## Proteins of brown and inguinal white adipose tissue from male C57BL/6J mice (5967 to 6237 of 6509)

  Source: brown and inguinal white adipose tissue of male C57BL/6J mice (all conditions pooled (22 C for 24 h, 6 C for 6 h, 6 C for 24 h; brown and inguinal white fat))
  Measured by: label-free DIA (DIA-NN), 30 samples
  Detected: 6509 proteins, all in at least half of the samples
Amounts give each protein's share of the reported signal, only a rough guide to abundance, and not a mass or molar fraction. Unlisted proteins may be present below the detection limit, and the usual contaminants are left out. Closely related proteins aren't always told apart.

Equilibrative nucleoside transporter 3 (Slc29a3): 4.4 ppm, found in 17 of 30; Phospholipase D1 (Pld1): 4.4 ppm, found in 22 of 30; Dihydropyrimidinase-related protein 4 (Dpysl4): 4.3 ppm, found in 24 of 30; 3-keto-steroid reductase/17-beta-hydroxysteroid dehydrogenase 7 (Hsd17b7): 4.3 ppm; DET1- and DDB1-associated protein 1 (Dda1): 4.3 ppm, found in 25 of 30; CMP-N-acetylneuraminate-beta-galactosamide-alpha-2,3-sialyltransferase 1 (St3gal1): 4.3 ppm, found in 29 of 30; ATP-dependent RNA helicase DHX8 (Dhx8): 4.3 ppm; Protein-tyrosine sulfotransferase 2 (Tpst2): 4.3 ppm; Oxysterol-binding protein-related protein 3 (Osbpl3): 4.3 ppm, found in 18 of 30; Ankycorbin (Rai14): 4.3 ppm; Tyrosine-protein kinase Fyn (Fyn): 4.3 ppm, found in 22 of 30; Actin filament-associated protein 1-like 1 (Afap1l1): 4.3 ppm, found in 27 of 30; Pre-mRNA-splicing factor CWC25 homolog (Cwc25): 4.3 ppm, found in 23 of 30; Activating signal cointegrator 1 complex subunit 1 (Ascc1): 4.3 ppm; Interferon-induced protein with tetratricopeptide repeats 2 (Ifit2): 4.3 ppm, found in 27 of 30; FERM, ARHGEF and pleckstrin domain-containing protein 2 (Farp2): 4.3 ppm; Myotubularin-related protein 12 (Mtmr12): 4.3 ppm; Microtubule-associated serine/threonine-protein kinase 2 (Mast2): 4.3 ppm, found in 25 of 30; Ribosome assembly protein METTL17, mitochondrial (Mettl17): 4.3 ppm, found in 19 of 30; Dolichyl pyrophosphate Man9GlcNAc2 alpha-1,3-glucosyltransferase (Alg6): 4.3 ppm, found in 21 of 30; Vascular endothelial zinc finger 1 (Vezf1): 4.2 ppm, found in 28 of 30; Gasdermin-E (Gsdme): 4.2 ppm, found in 20 of 30; Transcription factor MafG (Mafg): 4.2 ppm; Growth factor receptor-bound protein 14 (Grb14): 4.2 ppm, found in 29 of 30.
cAMP and cAMP-inhibited cGMP 3',5'-cyclic phosphodiesterase 10A (Pde10a): 4.2 ppm, found in 21 of 30; RNA helicase (Dhx37): 4.2 ppm; Ephrin type-B receptor 2 (Ephb2): 4.2 ppm, found in 20 of 30; Small integral membrane protein 8 (Smim8): 4.2 ppm, found in 19 of 30; Aminopeptidase Q (Lvrn): 4.2 ppm, found in 20 of 30; Cytoplasmic tRNA 2-thiolation protein 1 (Ctu1): 4.2 ppm, found in 22 of 30; Integrator complex subunit 6 (Ints6): 4.2 ppm; Phosphatase and actin regulator 4 (Phactr4): 4.2 ppm; Telomeric repeat-binding factor 2 (Terf2): 4.2 ppm; Transmembrane protein 41A (Tmem41a): 4.2 ppm, found in 27 of 30; RIKEN cDNA 2700097O09 gene (2700097O09Rik): 4.2 ppm, found in 20 of 30; SH2 domain-containing protein 3C (Sh2d3c): 4.1 ppm; MAU2 chromatid cohesion factor homolog (Mau2): 4.1 ppm; Leucine-rich repeat-containing protein 20 (Lrrc20): 4.1 ppm, found in 28 of 30; Squalene synthase (Fdft1): 4.1 ppm, found in 26 of 30; Mitogen-activated protein kinase kinase kinase 7 (Map3k7): 4.1 ppm; G protein-coupled receptor kinase 5 (Grk5): 4.1 ppm, found in 27 of 30; Diacylglycerol kinase delta (Dgkd): 4.1 ppm, found in 26 of 30; Transmembrane protein 119 (Tmem119): 4.1 ppm, found in 22 of 30; Protein Wiz (Wiz): 4.1 ppm; Mitochondrial tRNA methylthiotransferase CDK5RAP1 (Cdk5rap1): 4.1 ppm, found in 21 of 30; Activin receptor type-1-like (Acvrl1): 4.1 ppm; Solute carrier family 12 member 6 (Slc12a6): 4.1 ppm, found in 27 of 30; Integrator complex subunit 14 (Ints14): 4.1 ppm, found in 28 of 30.
Lysine-specific demethylase 2A (Kdm2a): 4.1 ppm, found in 28 of 30; Small acidic protein (Smap): 4.1 ppm, found in 29 of 30; Protein-serine O-palmitoleoyltransferase porcupine (Porcn): 4.1 ppm, found in 26 of 30; DNA-directed RNA polymerase II subunit RPB11 (Polr2j): 4.1 ppm, found in 28 of 30; Cdc42 effector protein 2 (Cdc42ep2): 4.1 ppm; EH domain-binding protein 1 (Ehbp1): 4.1 ppm; E1A-binding protein p400 (Ep400): 4.1 ppm, found in 29 of 30; DNA/RNA-binding protein KIN17 (Kin): 4 ppm, found in 28 of 30; Rap guanine nucleotide exchange factor 3 (Rapgef3): 4 ppm; Polycomb protein EED (Eed): 4 ppm, found in 27 of 30; Archaemetzincin-2 (Amz2): 4 ppm, found in 22 of 30; Leucine-rich repeat-containing G-protein coupled receptor 6 (Lgr6): 4 ppm, found in 17 of 30; Glomulin (Glmn): 4 ppm, found in 29 of 30; RelA-associated inhibitor (Ppp1r13l): 4 ppm, found in 27 of 30; Intermembrane lipid transfer protein VPS13B (Vps13b): 4 ppm, found in 29 of 30; Ataxin-3 (Atxn3): 4 ppm, found in 24 of 30; E3 ubiquitin-protein ligase RNF26 (Rnf26): 4 ppm, found in 24 of 30; WW domain-containing adapter protein with coiled-coil (Wac): 4 ppm; RNA-binding protein 33 (Rbm33): 4 ppm, found in 25 of 30; Histone acetyltransferase type B catalytic subunit (Hat1): 4 ppm, found in 24 of 30; Importin-8 (Ipo8): 4 ppm, found in 28 of 30; 60S ribosome subunit biogenesis protein NIP7 homolog (Nip7): 4 ppm; Zinc finger protein 185 (Zfp185): 3.9 ppm, found in 26 of 30; Vacuolar protein sorting-associated protein 54 (Vps54): 3.9 ppm, found in 28 of 30.
Plakophilin-2 (Pkp2): 3.9 ppm, found in 20 of 30; ATP-dependent RNA helicase DDX24 (Ddx24): 3.9 ppm; Mitogen-activated protein kinase kinase kinase 11 (Map3k11): 3.9 ppm, found in 28 of 30; MORF4 family-associated protein 1 (Mrfap1): 3.9 ppm, found in 28 of 30; Calmodulin-regulated spectrin-associated protein 3 (Camsap3): 3.9 ppm, found in 24 of 30; Adhesion G protein-coupled receptor L2 (Adgrl2): 3.9 ppm; Adiponectin receptor protein 2 (Adipor2): 3.9 ppm, found in 23 of 30; Myosin light chain kinase 3 (Mylk3): 3.9 ppm, found in 19 of 30; Son of sevenless homolog 2 (Sos2): 3.9 ppm; Glycosyltransferase 8 domain-containing protein 2 (Glt8d2): 3.9 ppm, found in 15 of 30; Vasorin (Vasn): 3.9 ppm, found in 21 of 30; GPALPP motifs-containing protein 1 (Gpalpp1): 3.9 ppm; DNA replication licensing factor MCM4 (Mcm4): 3.9 ppm, found in 22 of 30; Serine/threonine-protein kinase B-raf (Braf): 3.9 ppm, found in 27 of 30; E3 ubiquitin-protein ligase KCMF1 (Kcmf1): 3.9 ppm; Palmitoyltransferase ZDHHC13 (Zdhhc13): 3.9 ppm, found in 23 of 30; Kinase D-interacting substrate 220 (Kidins220): 3.9 ppm, found in 28 of 30; Protein-arginine deiminase type-4 (Padi4): 3.9 ppm, found in 19 of 30; Amyloid beta precursor protein binding family B member 2 (Apbb2): 3.9 ppm, found in 29 of 30; General transcription factor IIE subunit 2 (Gtf2e2): 3.9 ppm, found in 27 of 30; NHS-like protein 2 (Nhsl2): 3.9 ppm; Mitogen-activated protein kinase kinase kinase kinase 3 (Map4k3): 3.9 ppm; Trafficking kinesin-binding protein 1 (Trak1): 3.9 ppm, found in 27 of 30; RCC1-like G exchanging factor-like protein (Rcc1l): 3.9 ppm, found in 20 of 30.
DNA replication licensing factor MCM3 (Mcm3): 3.8 ppm, found in 17 of 30; Rab-3A-interacting protein (Rab3ip): 3.8 ppm, found in 22 of 30; Protein kinase C iota type (Prkci): 3.8 ppm, found in 28 of 30; Transcription factor E2F4 (E2f4): 3.8 ppm, found in 24 of 30; Zinc finger MYM-type protein 4 (Zmym4): 3.8 ppm, found in 22 of 30; Zinc finger and BTB domain containing 10 (Zbtb10): 3.8 ppm, found in 16 of 30; AP-4 complex subunit epsilon-1 (Ap4e1): 3.8 ppm; Mediator of RNA polymerase II transcription subunit 24 (Med24): 3.8 ppm; Zinc finger protein 830 (Znf830): 3.8 ppm, found in 29 of 30; U3 small nucleolar RNA-associated protein NOL7 (Nol7): 3.8 ppm, found in 20 of 30; Mitogen-activated protein kinase kinase kinase 2 (Map3k2): 3.8 ppm, found in 28 of 30; Protein C10 (Grcc10): 3.8 ppm; Processing of 1, ribonuclease P/MRP family, (S. cerevisiae) (Pop1): 3.8 ppm; Contactin-1 (Cntn1): 3.8 ppm, found in 25 of 30; Krueppel-like factor 13 (Klf13): 3.8 ppm; Histone acetyltransferase KAT7 (Kat7): 3.8 ppm; eEF1A lysine and N-terminal methyltransferase (Mettl13): 3.8 ppm; Myocardial zonula adherens protein (Myzap): 3.8 ppm, found in 29 of 30; WD repeat-containing protein 89 (Wdr89): 3.8 ppm, found in 23 of 30; MORC family CW-type zinc finger protein 3 (Morc3): 3.8 ppm, found in 23 of 30; Serine/threonine-protein kinase 16 (Stk16): 3.8 ppm, found in 27 of 30; T-complex protein 11-like protein 1 (Tcp11l1): 3.8 ppm, found in 23 of 30; Mediator of RNA polymerase II transcription subunit 17 (Med17): 3.7 ppm, found in 29 of 30; DDB1- and CUL4-associated factor 1 (Dcaf1): 3.7 ppm, found in 25 of 30.
Centrosomal protein 43 (Cep43): 3.7 ppm, found in 28 of 30; RIKEN cDNA 2410004B18 gene (2410004B18Rik): 3.7 ppm, found in 27 of 30; Sphingomyelin phosphodiesterase 3 (Smpd3): 3.7 ppm, found in 20 of 30; Phosphoprotein associated with glycosphingolipid-enriched microdomains 1 (Pag1): 3.7 ppm, found in 26 of 30; RING finger and CHY zinc finger domain-containing protein 1 (Rchy1): 3.7 ppm; Probable E3 ubiquitin-protein ligase DTX2 (Dtx2): 3.7 ppm, found in 27 of 30; Nuclear transcription factor, X-box binding-like 1 (Nfxl1): 3.7 ppm, found in 27 of 30; DNA fragmentation factor subunit beta (Dffb): 3.7 ppm, found in 19 of 30; DNA repair protein XRCC4 (Xrcc4): 3.7 ppm, found in 27 of 30; Predicted gene, 55359 (Gm55359): 3.7 ppm, found in 20 of 30; Arginase-1 (Arg1): 3.7 ppm, found in 19 of 30; CCR4-NOT transcription complex subunit 7 (Cnot7): 3.7 ppm; POU domain, class 2, transcription factor 1 (Pou2f1): 3.7 ppm; Transforming acidic coiled-coil-containing protein 2 (Tacc2): 3.7 ppm, found in 21 of 30; Protein sprouty homolog 4 (Spry4): 3.7 ppm, found in 26 of 30; NEDD4-like E3 ubiquitin-protein ligase WWP1 (Wwp1): 3.7 ppm, found in 25 of 30; BPI fold-containing family A member 2 (Bpifa2): 3.7 ppm, found in 26 of 30; Ubiquitin-conjugating enzyme E2 E2 (Ube2e2): 3.7 ppm, found in 26 of 30; Microtubule-associated serine/threonine-protein kinase 4 (Mast4): 3.7 ppm; Structural maintenance of chromosomes protein 2 (Smc2): 3.6 ppm, found in 24 of 30; Tetratricopeptide repeat protein 28 (Ttc28): 3.6 ppm, found in 29 of 30; Pre-mRNA-splicing regulator WTAP (Wtap): 3.6 ppm; AN1-type zinc finger protein 2B (Zfand2b): 3.6 ppm; Serine protease HTRA1 (Htra1): 3.6 ppm, found in 29 of 30.
Nitric oxide synthase-interacting protein (Nosip): 3.6 ppm, found in 26 of 30; E3 ubiquitin-protein ligase SMURF2 (Smurf2): 3.6 ppm, found in 27 of 30; Ras-related protein Rap-2a (Rap2a): 3.6 ppm; ABC-type organic anion transporter ABCA8B (Abca8b): 3.6 ppm; Receptor-interacting serine/threonine-protein kinase 2 (Ripk2): 3.6 ppm, found in 25 of 30; Prolactin-induced protein (Sva): 3.6 ppm, found in 17 of 30; AT-rich interactive domain-containing protein 2 (Arid2): 3.6 ppm, found in 24 of 30; GRB10-interacting GYF protein 1 (Gigyf1): 3.6 ppm, found in 24 of 30; Selenoprotein S (Selenos): 3.6 ppm; Adhesion G protein-coupled receptor L4 (Adgrl4): 3.6 ppm, found in 29 of 30; Vacuolar protein sorting-associated protein 37A (Vps37a): 3.6 ppm; Engulfment and cell motility protein 3 (Elmo3): 3.6 ppm, found in 28 of 30; ATPase family gene 2 protein homolog B (Afg2b): 3.6 ppm; UPF3 regulator of nonsense transcripts homolog B (yeast) (Upf3b): 3.6 ppm; IgE-binding protein (Iap): 3.6 ppm, found in 19 of 30; Myosin VC (Myo5c): 3.5 ppm, found in 24 of 30; RING-type E3 ubiquitin-protein ligase PPIL2 (Ppil2): 3.5 ppm; TELO2-interacting protein 1 homolog (Tti1): 3.5 ppm, found in 28 of 30; Protein cereblon (Crbn): 3.5 ppm, found in 22 of 30; Cyclin-dependent kinase 14 (Cdk14): 3.5 ppm, found in 19 of 30; tRNA (32-2'-O)-methyltransferase regulator THADA (Thada): 3.5 ppm, found in 21 of 30; Syntaxin-1B (Stx1b): 3.5 ppm, found in 21 of 30; Filamin A-interacting protein 1-like (Filip1l): 3.5 ppm; Dimethyladenosine transferase (Dimt1): 3.5 ppm, found in 29 of 30.
Proton channel OTOP1 (Otop1): 3.5 ppm, found in 27 of 30; A-kinase anchor protein 7 isoform gamma (Akap7): 3.5 ppm; Pre-mRNA-splicing factor SLU7 (Slu7): 3.5 ppm, found in 27 of 30; Protein FAM107B (Fam107b): 3.5 ppm, found in 25 of 30; KICSTOR complex protein SZT2 (Szt2): 3.5 ppm, found in 20 of 30; Rho GTPase-activating protein 30 (Arhgap30): 3.5 ppm, found in 17 of 30; 3',5'-cyclic-AMP phosphodiesterase 4A (Pde4a): 3.5 ppm, found in 20 of 30; Snf2-related CREBBP activator protein (Srcap): 3.5 ppm; Irgb9b8 (OTTMUSPWKG00059376): 3.5 ppm, found in 20 of 30; Paired mesoderm homeobox protein 1 (Prrx1): 3.5 ppm, found in 23 of 30; Large ribosomal subunit protein uL30m (Mrpl30): 3.5 ppm, found in 20 of 30; Interleukin-1 receptor-associated kinase-like 2 (Irak2): 3.5 ppm, found in 21 of 30; Zinc finger E-box-binding homeobox 1 (Zeb1): 3.5 ppm, found in 28 of 30; Regulation of nuclear pre-mRNA domain-containing protein 2 (Rprd2): 3.5 ppm; Aftiphilin (Aftph): 3.5 ppm; Transmembrane 6 superfamily member 1 (Tm6sf1): 3.5 ppm, found in 26 of 30; Toll-like receptor 7 (Tlr7): 3.5 ppm, found in 16 of 30; N-acylneuraminate-9-phosphatase (Nanp): 3.5 ppm, found in 28 of 30; Gem-associated protein 4 (Gemin4): 3.4 ppm; Sorting nexin-19 (Snx19): 3.4 ppm, found in 18 of 30; tRNA (guanine(27)-N(2))-dimethyltransferase (Trmt1l): 3.4 ppm, found in 27 of 30; Vacuolar protein sorting-associated protein 37C (Vps37c): 3.4 ppm, found in 29 of 30; FAST kinase domain-containing protein 1, mitochondrial (Fastkd1): 3.4 ppm, found in 25 of 30; Putative ATP-dependent RNA helicase DHX57 (Dhx57): 3.4 ppm, found in 23 of 30.
ATPase MORC2A (Morc2a): 3.4 ppm, found in 28 of 30; Rho guanine nucleotide exchange factor 28 (Arhgef28): 3.4 ppm, found in 22 of 30; Ankyrin repeat domain-containing protein 27 (Ankrd27): 3.4 ppm, found in 28 of 30; Prenylcysteine oxidase 1-like (Pcyox1l): 3.4 ppm, found in 18 of 30; Regulation of nuclear pre-mRNA domain-containing protein 1A (Rprd1a): 3.4 ppm, found in 24 of 30; Protein NEDD1 (Nedd1): 3.4 ppm, found in 29 of 30; Prolyl 3-hydroxylase 3 (P3h3): 3.4 ppm, found in 19 of 30; Crystallin beta-gamma domain containing 1 (Crybg1): 3.4 ppm, found in 28 of 30; RILP-like protein 1 (Rilpl1): 3.4 ppm, found in 28 of 30; Integrator complex subunit 2 (Ints2): 3.4 ppm, found in 24 of 30; ETS-related transcription factor Elf-1 (Elf1): 3.4 ppm, found in 29 of 30; Amino acid permease/ SLC12A domain-containing protein (Q8C6Y2): 3.4 ppm, found in 27 of 30; RING finger protein 11 (Rnf11): 3.4 ppm, found in 28 of 30; Aryl hydrocarbon receptor nuclear translocator (Arnt): 3.3 ppm, found in 26 of 30; Chromodomain-helicase-DNA-binding protein 1-like (Chd1l): 3.3 ppm, found in 28 of 30; Formin-like protein 2 (Fmnl2): 3.3 ppm, found in 15 of 30; Guanine nucleotide exchange factor VAV2 (Vav2): 3.3 ppm; Nuclear distribution protein nudE homolog 1 (Nde1): 3.3 ppm, found in 26 of 30; Sphingosine kinase 1 (Sphk1): 3.3 ppm; Zinc finger protein 787 (Znf787): 3.3 ppm, found in 26 of 30; U3 small nucleolar RNA-associated protein 6 homolog (Utp6): 3.3 ppm; TSC22 domain family protein 3 (Tsc22d3): 3.3 ppm, found in 16 of 30; Cytosolic carboxypeptidase 1 (Agtpbp1): 3.3 ppm, found in 29 of 30; Spermatogenesis-associated serine-rich protein 2 (Spats2): 3.3 ppm.
DENN domain-containing protein 2B (Dennd2b): 3.3 ppm, found in 27 of 30; Ciliary neurotrophic factor receptor subunit alpha (Cntfr): 3.3 ppm; G protein-regulated inducer of neurite outgrowth 3 (Gprin3): 3.3 ppm, found in 22 of 30; Alpha/beta-tubulin-N-acetyltransferase 9 (Nat9): 3.3 ppm, found in 28 of 30; GTP-binding protein 2 (Gtpbp2): 3.3 ppm, found in 17 of 30; Protein virilizer homolog (Virma): 3.3 ppm; E3 ubiquitin-protein ligase TRIM33 (Trim33): 3.3 ppm, found in 29 of 30; 2'-5'-oligoadenylate synthase-like protein 2 (Oasl2): 3.3 ppm, found in 20 of 30; Serine/threonine-protein kinase LMTK2 (Lmtk2): 3.3 ppm, found in 24 of 30; Pyrroline-5-carboxylate reductase 1, mitochondrial (Pycr1): 3.3 ppm, found in 27 of 30; Guanine nucleotide-binding protein subunit beta-4 (Gnb4): 3.2 ppm, found in 20 of 30; GTP-binding protein 10 (Gtpbp10): 3.2 ppm, found in 23 of 30; Zinc finger protein 592 (Znf592): 3.2 ppm; ATPase WRNIP1 (Wrnip1): 3.2 ppm, found in 29 of 30; Protein PRRC2B (Prrc2b): 3.2 ppm, found in 22 of 30; Transmembrane protein 41B (Tmem41b): 3.2 ppm, found in 22 of 30; Trimethylguanosine synthase (Tgs1): 3.2 ppm, found in 25 of 30; Albumin superfamily member 1 (Albfm1): 3.2 ppm, found in 22 of 30; tRNA (adenine(58)-N(1))-methyltransferase non-catalytic subunit TRM6 (Trmt6): 3.2 ppm, found in 27 of 30; UPF0415 protein C7orf25 homolog (Q91WD4): 3.2 ppm, found in 26 of 30; Neogenin (Neo1): 3.2 ppm; Pseudouridylate synthase TRUB2, mitochondrial (Trub2): 3.2 ppm, found in 23 of 30; Zbtb16 protein (Zbtb16): 3.2 ppm, found in 20 of 30; Tripartite motif-containing protein 2 (Trim2): 3.2 ppm, found in 27 of 30.
Chromodomain-helicase-DNA-binding protein 2 (Chd2): 3.2 ppm, found in 25 of 30; HEAT repeat-containing protein 6 (Heatr6): 3.2 ppm, found in 26 of 30; Exostosin-1 (Ext1): 3.2 ppm, found in 18 of 30; Angiomotin-like protein 1 (Amotl1): 3.2 ppm, found in 26 of 30; Phosphatidylinositol 3,4,5-trisphosphate-dependent Rac exchanger 1 protein (Prex1): 3.2 ppm, found in 25 of 30; Inositol hexakisphosphate and diphosphoinositol-pentakisphosphate kinase 2 (Ppip5k2): 3.2 ppm, found in 27 of 30; Transcription factor Sp1 (Sp1): 3.2 ppm, found in 28 of 30; Reduced folate transporter (Slc19a1): 3.2 ppm, found in 28 of 30; Schlafen family member 1 (Slfn1): 3.2 ppm, found in 15 of 30; Transcriptional repressor protein YY1 (Yy1): 3.1 ppm, found in 24 of 30; Tetratricopeptide repeat protein 7A (Ttc7a): 3.1 ppm, found in 21 of 30; Kelch repeat and BTB domain-containing protein 2 (Kbtbd2): 3.1 ppm, found in 26 of 30; Potassium voltage-gated channel subfamily B member 1 (Kcnb1): 3.1 ppm, found in 24 of 30; Suppressor of tumorigenicity 7 protein-like (St7l): 3.1 ppm, found in 24 of 30; Nucleolar protein 9 (Nop9): 3.1 ppm, found in 28 of 30; Ceroid-lipofuscinosis, neuronal 6 (Cln6): 3.1 ppm, found in 17 of 30; SAM and SH3 domain-containing protein 3 (Sash3): 3.1 ppm, found in 17 of 30; Myomegalin (Pde4dip): 3.1 ppm; Probable RNA-binding protein EIF1AD (Eif1ad): 3.1 ppm, found in 18 of 30; 7SK snRNA methylphosphate capping enzyme (Mepce): 3.1 ppm; Chromodomain-helicase-DNA-binding protein 8 (Chd8): 3.1 ppm, found in 29 of 30; Torsin-4A (Tor4a): 3.1 ppm, found in 21 of 30; NADPH-dependent diflavin oxidoreductase 1 (Ndor1): 3.1 ppm, found in 24 of 30; Golgin subfamily A member 1 (Golga1): 3.1 ppm, found in 22 of 30.
Cancer-related nucleoside-triphosphatase homolog (Ntpcr): 3.1 ppm, found in 23 of 30; Rab11 family-interacting protein 2 (Rab11fip2): 3.1 ppm, found in 19 of 30; Neurobeachin (Nbea): 3.1 ppm, found in 23 of 30; Lymphocyte cytosolic protein 2 (Lcp2): 3.1 ppm, found in 17 of 30; 2-oxoadipate dehydrogenase complex component E1 (Dhtkd1): 3.1 ppm, found in 20 of 30; D-beta-hydroxybutyrate dehydrogenase, mitochondrial (Bdh1): 3.1 ppm, found in 24 of 30; Sp110 nuclear body protein (Sp110): 3.1 ppm, found in 26 of 30.